## Pseudomonas putida Flagellar biosynthesis protein FlgN (PP_4396) [Q88EQ7]

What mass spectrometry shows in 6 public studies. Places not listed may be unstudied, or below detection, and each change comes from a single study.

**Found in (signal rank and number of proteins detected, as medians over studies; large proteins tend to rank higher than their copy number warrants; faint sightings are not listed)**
cultured cells  #1500 of 2400 (4 studies, 1200 to 2600)

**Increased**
Pseudomonas putida KT2440 cells; 50 uM PQQ vs DMSO, start-phase culture: 1.5× (n=4)

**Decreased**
Pseudomonas putida KT2440 wild-type strain cultures; glucose with acetate vs glucose alone: 3.8× (n=3)
cells of engineered Pseudomonas putida KT2440 strains; evolved strain LSM1 vs parental strain JE3692, both in glucose minimal medium: 7.9× (n=4)
cells of engineered Pseudomonas putida KT2440 strains; evolved strain LSM1 vs parental strain JE3692, both in high sugar mixture medium: 6.2× (n=4)
Pseudomonas putida KT2440 engineered strain 2595; 24 h vs 8 h in deepwell plates: 27× (n=3)
Pseudomonas putida KT2440 engineered strain 2595; 48 h vs 8 h in deepwell plates: 29× (n=3)
Pseudomonas putida KT2440 engineered strain 2595; 24 h vs 8 h in tubes: 2.4× (n=3)